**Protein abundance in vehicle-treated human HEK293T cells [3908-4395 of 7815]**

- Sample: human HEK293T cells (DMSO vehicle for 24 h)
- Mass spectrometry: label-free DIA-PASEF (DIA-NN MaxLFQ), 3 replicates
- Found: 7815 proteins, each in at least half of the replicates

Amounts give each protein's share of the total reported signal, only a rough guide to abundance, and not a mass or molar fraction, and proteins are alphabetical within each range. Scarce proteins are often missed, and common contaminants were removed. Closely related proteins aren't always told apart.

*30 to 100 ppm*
- ACAP2
- ACSS3
- ACTR8
- ADAT2
- ALG14
- ANAPC2
- ARF1
- ARID4B
- ARPIN
- ASAP1
- ASNSD1
- ATF7IP
- ATXN3
- B3GALT6
- BAG5
- BAK1
- BANP
- BCOR
- BRPF3
- BUD13
- CASP2
- CBFB
- CC2D1B
- CCDC124
- CCDC6
- CCDC88C
- CCNT1
- CCS
- CD47
- CD9
- CDC6
- CDCA8
- CEP97
- CHD2
- CHMP2A
- CHTF18
- CHUK
- CNNM3
- CNOT2
- CNOT8
- COMMD5
- CPT1A
- CTNNAL1
- CUL7
- CWC22
- CYBC1
- D2HGDH
- DAXX
- DCK
- DCTN6
- DEGS1
- DENND10
- DENND4C
- DERL2
- DNAJB4
- DNAJC5
- EEA1
- EFHD1
- EGFR
- ELAVL2
- ENDOG
- EPHA2
- ERLEC1
- EXOG
- FAM120B
- FAM91A1
- FARP1
- FASTKD5
- FLYWCH1
- FMNL2
- FPGT
- FUCA2
- FUNDC2
- GALT
- GDAP1
- GDPD1
- GEMIN8
- GGCX
- GLT8D1
- GNB4
- GNPAT
- GOLGA5
- GPATCH1
- GPCPD1
- GPR108
- GSK3A
- GTPBP2
- HEATR5A
- HELZ
- HIP1
- HLCS
- HOMER1
- HPS6
- HSD17B8
- IFRD1
- IFT56
- IGF1R
- ITGA6
- ITPR1
- JAK1
- KCMF1
- KDM4A
- KDM5A
- KIF3A
- KIFC1
- KLC3
- KMT2C
- KSR1
- LACTB
- LENG8
- LPGAT1
- MALT1
- MAPRE2
- MBLAC2
- MBOAT2
- MCM3AP
- MED27
- MICALL1
- MMACHC
- MOB4
- MPP7
- MRPL47
- MRPS6
- MTFR1L
- MTMR14
- MTPN
- MXRA8
- MYO18A
- NAA35
- NDRG2
- NF1
- NFATC2IP
- NKAPD1
- NMT2
- NOL12
- NOVA1
- NPHP4
- NRDE2
- NUDT12
- OBSL1
- OMA1
- OSBPL3
- OTUD4
- P3H4
- PACS1
- PALD1
- PARD3
- PCF11
- PDCD5
- PDK2
- PDSS2
- PECR
- PISD
- PLCG2
- PLSCR1
- PLXNA1
- POFUT2
- POGK
- POLB
- POLE3
- POLG
- POLR2M
- POMGNT2
- PPIP5K2
- PPP1R9B
- PPP2R5E
- PPP3R1
- PRDM10
- PRKAR2B
- PROSER1
- PRPF18
- PTDSS2
- PTER
- PWWP2A
- PXK
- R3HCC1
- RAB24
- RAB32
- RAD54L2
- RAI14
- RB1
- RBM45
- RBSN
- RECQL4
- RIOK2
- RNF123
- RNF126
- RNPC3
- RPAP2
- RTF2
- SHCBP1
- SLAIN1
- SLC25A32
- SLC2A8
- SLC30A1
- SLC39A10
- SMARCAL1
- SPAST
- SPTY2D1
- SREK1
- SRPK2
- SRR
- STK10
- STK4
- STRADA
- SUN1
- SUV39H1
- SWAP70
- TANC1
- TAPT1
- TBC1D10B
- TBC1D2B
- TBL1X
- TGS1
- THYN1
- TM9SF4
- TMEM223
- TMX4
- TRAPPC2L
- TRAPPC6B
- TRIM11
- TSR3
- TTC28
- TXLNG
- UBE2G2
- UBE2H
- UIMC1
- ULK3
- URI1
- USP34
- USP38
- USP4
- USP46
- USP8
- VIPAS39
- VPS13A
- VPS52
- WARS2
- WASH3P/WASH2P
- WDR54
- XIAP
- YBEY
- ZBTB11
- ZBTB33
- ZC3H7B
- ZFC3H1
- ZFPL1
- ZMYM1
- ZNF146
- ZNF865
- ZNHIT2
- ZZZ3

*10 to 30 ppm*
- ABCB8
- ABHD6
- ACAD8
- ADCY3
- AGFG2
- AGPAT5
- ANGEL2
- APAF1
- APOBEC3F
- ARHGEF6
- ARL6
- ASPSCR1
- ATAD5
- ATE1
- ATG4C
- BCAM
- BMI1
- BMP2K
- BNIP2
- BORCS6
- BRAP
- C8orf82
- CALCOCO1
- CAMKK2
- CARMIL1
- CBX8
- CCNH
- CCNYL1
- CCZ1B/CCZ1
- CD276
- CENPK
- CENPO
- CEP135
- CEP44
- CEP78
- CHDH
- CHLSN
- CHM
- CIZ1
- CLCN7
- CLSTN1
- CNPY2
- COA3
- COL6A1
- CPS1
- CREG1
- CSTF2T
- CXorf38
- CYP20A1
- DDHD2
- DPH6
- DTL
- DYNC2I1
- EAPP
- EEPD1
- EIF1
- ENDOD1
- EPHX2
- ERCC3
- FAIM
- FAM234A
- FAM83D
- FASTKD1
- FBXL20
- FBXO30
- FBXO4
- FOXRED2
- GCHFR
- GFPT2
- GHDC
- GID4
- GIT1
- GMEB1
- GTF2H1
- H3C1/H3-3A/H3C15
- HAUS2
- HDHD3
- HEY1
- HOMER2
- IAH1
- IFIT5
- IFT140
- IFT172
- IGSF3
- INPP1
- INTS10
- INTS6
- INTS8
- IRAK4
- ITGAV
- KDM3A
- KIF13B
- KIF15
- KIF18A
- KMT2D
- LGALSL
- LIN54
- LMO7
- LRATD2
- LRCH1
- LRCH3
- LRRC1
- LRRC41
- LRRC8A
- LSM7
- MAPK12
- MCAM
- MCUB
- MEIS1
- MELK
- METTL5
- MFSD3
- MIEF1
- MLYCD
- MOB2
- MORC3
- MRPL14
- MRPL35
- MRPS18A
- MRS2
- MTMR2
- MTPAP
- MTX3
- MYO19
- MYO5A
- NANP
- NBEAL2
- NDC80
- NDUFA5
- NDUFAB1
- NDUFAF4
- NDUFC2
- NEK3
- NES
- NFIC
- NFKBIB
- NPAT
- NSD1
- NSMCE2
- NUSAP1
- PANK2
- PCCA
- PCTP
- PDCD2L
- PDE8A
- PDPK1
- PDZD8
- PGS1
- PIGG
- PIGT
- PKNOX1
- PLD2
- POGLUT2
- PPFIA3
- PQBP1
- PTPN14
- PTPRA
- PUM2
- PUS7L
- RAB31
- RABIF
- RAI1
- RANBP6
- RAP2A
- RBM47
- RDH10
- REEP4
- RHBDD2
- ROBO1
- RPS27L
- RPS29
- RPS6KA5
- RRN3
- SALL1
- SAMD4B
- SEC14L1
- SENP1
- SESTD1
- SFT2D3
- SH3BP1
- SHC1
- SHPK
- SHPRH
- SIRT1
- SLC25A15
- SLC37A4
- SLIT2
- SMG6
- SMURF2
- SNTA1
- SRC
- STAU2
- STK25
- STX10
- SUOX
- SURF6
- TBP
- TDG
- TEX30
- TMBIM6
- TMUB1
- TPM4
- TPX2
- TRAF2
- TRAPPC5
- TRIM65
- TRUB2
- TTC7B
- TUT4
- UBE2L5
- UBE2R2
- UBL4A
- UBL7
- UBR7
- UHRF2
- USF2
- USP16
- USP25
- UTP23
- VCPIP1
- VMA12
- VRK2
- WASL
- WDR37
- WDR45B
- WDR47
- WWC2
- XRCC4
- ZBTB2
- ZCCHC17
- ZFYVE26
- ZHX1
- ZNF644
- ZNF687
- ZNRD2
- ZZEF1